## Pancreas proteome of male mice across diet-induced obesity and weight loss (1 to 193 of 6953)

Whole pancreas was taken from male mice made obese on a high-calorie diet and at later points after weight loss, lysed in detergent and measured by data-independent acquisition mass spectrometry. All diet and timepoint groups are pooled to describe the pancreas proteome in general.

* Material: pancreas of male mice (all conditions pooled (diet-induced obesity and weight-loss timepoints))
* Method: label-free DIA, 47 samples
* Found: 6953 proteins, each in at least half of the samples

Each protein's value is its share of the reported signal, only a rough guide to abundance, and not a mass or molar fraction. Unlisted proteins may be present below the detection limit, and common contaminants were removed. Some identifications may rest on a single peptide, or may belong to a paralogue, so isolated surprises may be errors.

Pancreatic alpha-amylase 2a5 (Amy2a5) [P00688]: 37000 ppm; Anionic trypsin-2 (Prss2) [P07146]: 24000 ppm; Elongation factor 1-alpha 1 (Eef1a1) [P10126]: 22000 ppm; Histone H4 (H4c1) [P62806]: 18000 ppm; Hemoglobin subunit beta-2 (Hbb-b2) [P02089]: 17000 ppm; Chymotrypsinogen B (Ctrb1) [Q9CR35]: 16000 ppm; Protein disulfide-isomerase A2 (Pdia2) [D3Z6P0]: 13000 ppm; Protein disulfide-isomerase (P4hb) [P09103]: 11000 ppm; Chymotrypsin-like elastase family member 2A (Cela2a) [P05208]: 10000 ppm; Albumin (Alb) [P07724]: 8700 ppm; Pancreatic triacylglycerol lipase (Pnlip) [Q6P8U6]: 8200 ppm.
Chymotrypsin-like elastase family member 3B (Cela3b) [Q9CQ52]: 8100 ppm; Hemoglobin subunit alpha (Hba) [P01942]: 7400 ppm; Elongation factor 2 (Eef2) [P58252]: 7100 ppm; Glutathione S-transferase P 1 (Gstp1) [P19157]: 6600 ppm; Endoplasmic reticulum chaperone BiP (Hspa5) [P20029]: 6600 ppm; Histone H2AX (H2ax) [P27661]: 6300 ppm; Bile salt-activated lipase (Cel) [Q64285]: 6200 ppm; Carboxypeptidase A1 (Cpa1) [Q7TPZ8]: 5900 ppm; Peptidyl-prolyl cis-trans isomerase B (Ppib) [P24369]: 5800 ppm; Small ribosomal subunit protein uS2 (Rpsa) [P14206]: 5700 ppm; Small ribosomal subunit protein uS13 (Rps18) [P62270]: 5500 ppm.
Histone H3.2 (H3c2) [P84228]: 5400 ppm; Hemoglobin subunit beta-1 (Hbb-b1) [P02088]: 5400 ppm; Chymotrypsin-like elastase family member 1 (Cela1) [Q91X79]: 5300 ppm; Small ribosomal subunit protein uS11 (Rps14) [P62264]: 5200 ppm; Small ribosomal subunit protein uS3 (Rps3) [P62908]: 5100 ppm; Peptidyl-prolyl cis-trans isomerase A (Ppia) [P17742]: 5100 ppm; Large ribosomal subunit protein eL8 (Rpl7a) [P12970]: 4700 ppm; Small ribosomal subunit protein eS25 (Rps25) [P62852]: 4600 ppm; Small ribosomal subunit protein uS4 (Rps9) [Q6ZWN5]: 4600 ppm; Large ribosomal subunit protein uL30 (Rpl7) [P14148]: 4500 ppm; Lithostathine-1 (Reg1) [P43137]: 4500 ppm.
Small ribosomal subunit protein eS19 (Rps19) [Q9CZX8]: 4200 ppm; Histone H2B type 1-H (H2bc9/H2bc4) [Q64478]: 4100 ppm; Large ribosomal subunit protein eL14 (Rpl14) [Q9CR57]: 4100 ppm; Small ribosomal subunit protein RACK1 (Rack1) [P68040]: 4000 ppm; Small ribosomal subunit protein uS9 (Rps16) [P14131]: 4000 ppm; Histone H1.3 (H1-3) [P43277]: 3900 ppm; Actin, cytoplasmic 2 (Actg1) [P63260]: 3900 ppm; Large ribosomal subunit protein P2 (Rplp2) [P99027]: 3800 ppm; Large ribosomal subunit protein eL6 (Rpl6) [P47911]: 3800 ppm; ADP/ATP translocase 2 (Slc25a5) [P51881]: 3800 ppm; Large ribosomal subunit protein uL4 (Rpl4) [Q9D8E6]: 3800 ppm.
Inactive pancreatic lipase-related protein 1 (Pnliprp1) [Q5BKQ4]: 3800 ppm; Protein disulfide-isomerase A6 (Pdia6) [Q922R8]: 3700 ppm; Large ribosomal subunit protein eL15 (Rpl15) [Q9CZM2]: 3700 ppm; Nucleoside diphosphate kinase B (Nme2) [Q01768]: 3500 ppm; Large ribosomal subunit protein uL10 (Rplp0) [P14869]: 3500 ppm; Small ribosomal subunit protein uS8 (Rps15a) [P62245]: 3400 ppm; Small ribosomal subunit protein uS15 (Rps13) [P62301]: 3400 ppm; Adenosylhomocysteinase (Ahcy) [P50247]: 3400 ppm; Colipase (Clps) [Q9CQC2]: 3400 ppm; Translocon-associated protein subunit alpha (Ssr1) [Q9CY50]: 3300 ppm; Small ribosomal subunit protein eS8 (Rps8) [P62242]: 3300 ppm.
Glutathione S-transferase Mu 7 (Gstm7) [Q80W21]: 3300 ppm; Small ribosomal subunit protein uS5 (Rps2) [P25444]: 3200 ppm; Large ribosomal subunit protein eL27 (Rpl27) [P61358]: 3200 ppm; Small ribosomal subunit protein eS4 (Rps4x) [P62702]: 3100 ppm; Large ribosomal subunit protein uL22 (Rpl17) [Q9CPR4]: 3100 ppm; Small ribosomal subunit protein eS7 (Rps7) [P62082]: 3000 ppm; Histone H1.4 (H1-4) [P43274]: 3000 ppm; Histone H2A type 2-C (H2ac20/Hist2h2aa1) [Q64523]: 3000 ppm; Heat shock protein HSP 90-beta (Hsp90ab1) [P11499]: 2900 ppm; Zymogen granule membrane protein 16 (Zg16) [Q8K0C5]: 2900 ppm; Leucine-rich repeat-containing protein 59 (Lrrc59) [Q922Q8]: 2900 ppm.
ATP synthase F(1) complex subunit alpha, mitochondrial (Atp5f1a) [Q03265]: 2900 ppm; Protein transport protein Sec61 subunit beta (Sec61b) [Q9CQS8]: 2800 ppm; Ubiquitin-ribosomal protein eL40 fusion protein (Uba52) [P62984]: 2700 ppm; Large ribosomal subunit protein eL13 (Rpl13) [P47963]: 2700 ppm; Large ribosomal subunit protein eL28 (Rpl28) [P41105]: 2700 ppm; Small ribosomal subunit protein uS12 (Rps23) [P62267]: 2600 ppm; Large ribosomal subunit protein eL31 (Rpl31) [P62900]: 2600 ppm; Large ribosomal subunit protein eL24 (Rpl24) [Q8BP67]: 2600 ppm; Large ribosomal subunit protein uL3 (Rpl3) [P27659]: 2500 ppm; Serpin I2 (Serpini2) [Q9JK88]: 2500 ppm; Small ribosomal subunit protein uS17 (Rps11) [P62281]: 2500 ppm.
17-beta-hydroxysteroid dehydrogenase 13 (Hsd17b13) [Q8VCR2]: 2500 ppm; Large ribosomal subunit protein eL19 (Rpl19) [P84099]: 2500 ppm; Large ribosomal subunit protein uL11 (Rpl12) [P35979]: 2500 ppm; Large ribosomal subunit protein eL18 (Rpl18) [P35980]: 2400 ppm; Endoplasmin (Hsp90b1) [P08113]: 2400 ppm; Calreticulin (Calr) [P14211]: 2400 ppm; Large ribosomal subunit protein uL13 (Rpl13a) [P19253]: 2400 ppm; Heat shock-related 70 kDa protein 2 (Hspa2) [P17156]: 2400 ppm; D-3-phosphoglycerate dehydrogenase (Phgdh) [Q61753]: 2300 ppm; Large ribosomal subunit protein uL2 (Rpl8) [P62918]: 2300 ppm; Large ribosomal subunit protein uL1 (Rpl10a) [P53026]: 2300 ppm.
Protein transport protein Sec61 subunit alpha isoform 1 (Sec61a1) [P61620]: 2300 ppm; Small ribosomal subunit protein eS10 (Rps10) [P63325]: 2200 ppm; ATP synthase F(1) complex catalytic subunit beta, mitochondrial (Atp5f1b) [P56480]: 2200 ppm; Cyclin-dependent kinase-like 5 (Cdkl5) [Q3UTQ8]: 2200 ppm; Dolichyl-diphosphooligosaccharide--protein glycosyltransferase 48 kDa subunit (Ddost) [O54734]: 2100 ppm; Large ribosomal subunit protein eL38 (Rpl38) [Q9JJI8]: 2100 ppm; Small ribosomal subunit protein eS1 (Rps3a) [P97351]: 2100 ppm; Eukaryotic translation initiation factor 5A-1 (Eif5a) [P63242]: 2100 ppm; Large ribosomal subunit protein eL22 (Rpl22) [P67984]: 2100 ppm; Histone H1.0 (H1-0) [P10922]: 2100 ppm; Keratin, type I cytoskeletal 18 (Krt18) [P05784]: 2100 ppm.
Staphylococcal nuclease domain-containing protein 1 (Snd1) [Q78PY7]: 2100 ppm; Large ribosomal subunit protein eL20 (Rpl18a) [P62717]: 2100 ppm; Large ribosomal subunit protein P1 (Rplp1) [P47955]: 2100 ppm; Keratin, type II cytoskeletal 8 (Krt8) [P11679]: 2000 ppm; Small ribosomal subunit protein eS28 (Rps28) [P62858]: 2000 ppm; Tubulin alpha-1B chain (Tuba1b) [P05213]: 2000 ppm; Leukocyte elastase inhibitor A (Serpinb1a) [Q9D154]: 1900 ppm; Protein disulfide-isomerase A3 (Pdia3) [P27773]: 1900 ppm; Translocon-associated protein subunit delta (Ssr4) [Q62186]: 1900 ppm; Superoxide dismutase [Cu-Zn] (Sod1) [P08228]: 1900 ppm; Ribosome-binding protein 1 (Rrbp1) [Q99PL5]: 1900 ppm.
Small ribosomal subunit protein uS10 (Rps20) [P60867]: 1900 ppm; Large ribosomal subunit protein uL15 (Rpl27a) [P14115]: 1800 ppm; Small ribosomal subunit protein eS26 (Rps26) [P62855]: 1800 ppm; Large ribosomal subunit protein eL33 (Rpl35a) [O55142]: 1800 ppm; Endoplasmic reticulum resident protein 27 (Erp27) [Q9D8U3]: 1700 ppm; Peroxiredoxin-6 (Prdx6) [O08709]: 1700 ppm; Large ribosomal subunit protein eL21 (Rpl21) [O09167]: 1700 ppm; Dolichyl-diphosphooligosaccharide--protein glycosyltransferase subunit STT3A (Stt3a) [P46978]: 1700 ppm; Large ribosomal subunit protein uL18 (Rpl5) [P47962]: 1700 ppm; Glutathione S-transferase Mu 1 (Gstm1) [P10649]: 1700 ppm; Small ribosomal subunit protein eS12 (Rps12) [P63323]: 1700 ppm.
Dolichyl-diphosphooligosaccharide--protein glycosyltransferase subunit 1 (Rpn1) [Q91YQ5]: 1700 ppm; Elongation factor 1-gamma (Eef1g) [Q9D8N0]: 1700 ppm; Keratin, type I cytoskeletal 19 (Krt19) [P19001]: 1700 ppm; Large ribosomal subunit protein uL23 (Rpl23a) [P62751]: 1600 ppm; Asparagine synthetase [glutamine-hydrolyzing] (Asns) [Q61024]: 1600 ppm; Tubulin beta-4B chain (Tubb4b) [P68372]: 1600 ppm; Large ribosomal subunit protein uL14 (Rpl23) [P62830]: 1600 ppm; Eukaryotic initiation factor 4A-I (Eif4a1) [P60843]: 1600 ppm; Large ribosomal subunit protein uL5 (Rpl11) [Q9CXW4]: 1600 ppm; Heat shock cognate 71 kDa protein (Hspa8) [P63017]: 1600 ppm; DDB1- and CUL4-associated factor 5 (Dcaf5) [Q80T85]: 1600 ppm.
Signal peptidase complex subunit 3 (Spcs3) [Q6ZWQ7]: 1600 ppm; Phosphoserine aminotransferase (Psat1) [Q99K85]: 1500 ppm; L-lactate dehydrogenase A chain (Ldha) [P06151]: 1500 ppm; Large ribosomal subunit protein uL24 (Rpl26) [P61255]: 1500 ppm; Peptidyl-prolyl cis-trans isomerase FKBP11 (Fkbp11) [Q9D1M7]: 1500 ppm; Large ribosomal subunit protein eL36 (Rpl36) [P47964]: 1500 ppm; Protein ERGIC-53 (Lman1) [Q9D0F3]: 1500 ppm; Large ribosomal subunit protein eL34 (Rpl34) [Q9D1R9]: 1500 ppm; Small ribosomal subunit protein eS21 (Rps21) [Q9CQR2]: 1400 ppm; Obg-like ATPase 1 (Ola1) [Q9CZ30]: 1400 ppm; Tubulin alpha-4A chain (Tuba4a) [P68368]: 1400 ppm.
Profilin-1 (Pfn1) [P62962]: 1400 ppm; 14-3-3 protein gamma (Ywhag) [P61982]: 1400 ppm; Glyceraldehyde-3-phosphate dehydrogenase (Gapdh) [P16858]: 1400 ppm; Pancreatic lipase-related protein 2 (Pnliprp2) [P17892]: 1400 ppm; Peroxiredoxin-1 (Prdx1) [P35700]: 1400 ppm; Hypoxia up-regulated protein 1 (Hyou1) [Q9JKR6]: 1400 ppm; Kallikrein-1 (Klk1) [P15947]: 1400 ppm; Large ribosomal subunit protein eL32 (Rpl32) [P62911]: 1400 ppm; Malate dehydrogenase, cytoplasmic (Mdh1) [P14152]: 1400 ppm; Large ribosomal subunit protein uL29 (Rpl35) [Q6ZWV7]: 1300 ppm; Syncollin (Sycn) [Q8VCK7]: 1300 ppm.
116 kDa U5 small nuclear ribonucleoprotein component (Eftud2) [O08810]: 1300 ppm; Large ribosomal subunit protein eL29 (Rpl29) [P47915]: 1300 ppm; Vigilin (Hdlbp) [Q8VDJ3]: 1300 ppm; Elongation factor 1-beta (Eef1b) [O70251]: 1300 ppm; Large ribosomal subunit protein uL16 (Rpl10) [Q6ZWV3]: 1300 ppm; Transitional endoplasmic reticulum ATPase (Vcp) [Q01853]: 1300 ppm; ADP-ribosylation factor 4 (Arf4) [P61750]: 1200 ppm; Carboxypeptidase A2 (Cpa2) [Q504N0]: 1200 ppm; Ras-related protein Rab-1A (Rab1a) [P62821]: 1200 ppm; Large ribosomal subunit protein uL6 (Rpl9) [P51410]: 1200 ppm; Elongation factor 1-delta (Eef1d) [P57776]: 1200 ppm.
Peroxiredoxin-4 (Prdx4) [O08807]: 1200 ppm; Dolichyl-diphosphooligosaccharide--protein glycosyltransferase subunit 2 (Rpn2) [Q9DBG6]: 1200 ppm; Polyadenylate-binding protein 1 (Pabpc1) [P29341]: 1200 ppm; Ubiquitin-like FUBI-ribosomal protein eS30 fusion protein (Fau) [P62862]: 1100 ppm; Nucleoside diphosphate kinase A (Nme1) [P15532]: 1100 ppm; Asparagine--tRNA ligase, cytoplasmic (Nars1) [Q8BP47]: 1100 ppm; Pyruvate kinase PKM (Pkm) [P52480]: 1100 ppm; Malate dehydrogenase, mitochondrial (Mdh2) [P08249]: 1100 ppm; Pterin-4-alpha-carbinolamine dehydratase (Pcbd1) [P61458]: 1100 ppm; ERO1-like protein beta (Ero1b) [Q8R2E9]: 1100 ppm; Signal peptidase complex subunit 2 (Spcs2) [Q9CYN2]: 1100 ppm.
Putative RNA polymerase II subunit B1 CTD phosphatase Rpap2 (Rpap2) [Q8VC34]: 1100 ppm; Vimentin (Vim) [P20152]: 1100 ppm; Mitochondrial 10-formyltetrahydrofolate dehydrogenase (Aldh1l2) [Q8K009]: 1100 ppm; Transmembrane emp24 domain-containing protein 11 (Tmed11) [Q9D2R4]: 1100 ppm; Isocitrate dehydrogenase [NADP], mitochondrial (Idh2) [P54071]: 1000 ppm; Branched-chain-amino-acid aminotransferase, mitochondrial (Bcat2) [O35855]: 1000 ppm; 2-amino-3-ketobutyrate coenzyme A ligase, mitochondrial (Gcat) [O88986]: 1000 ppm; Large ribosomal subunit protein eL30 (Rpl30) [P62889]: 1000 ppm; Fructose-bisphosphate aldolase A (Aldoa) [P05064]: 990 ppm; Proliferation-associated protein 2G4 (Pa2g4) [P50580]: 990 ppm; Annexin A5 (Anxa5) [P48036]: 980 ppm.
Dolichyl-diphosphooligosaccharide--protein glycosyltransferase subunit DAD1 (Dad1) [P61804]: 980 ppm; Glutathione S-transferase Mu 2 (Gstm2) [P15626]: 980 ppm; Cytochrome c oxidase subunit 4 isoform 1, mitochondrial (Cox4i1) [P19783]: 980 ppm; 14-3-3 protein epsilon (Ywhae) [P62259]: 950 ppm; Solute carrier family 25 member 3 (Slc25a3) [Q8VEM8]: 950 ppm; Non-selective voltage-gated ion channel VDAC2 (Vdac2) [Q60930]: 950 ppm.

Digestive enzymes made by acinar cells lead: amylase, trypsin, chymotrypsinogen B, several elastases, pancreatic lipase, bile salt-activated lipase and carboxypeptidase A1. Many ribosomal proteins and ER folding factors such as PDIA2, BiP and cyclophilin B reflect the heavy secretory protein synthesis of acinar cells. Endocrine islet proteins are a small fraction of whole pancreas.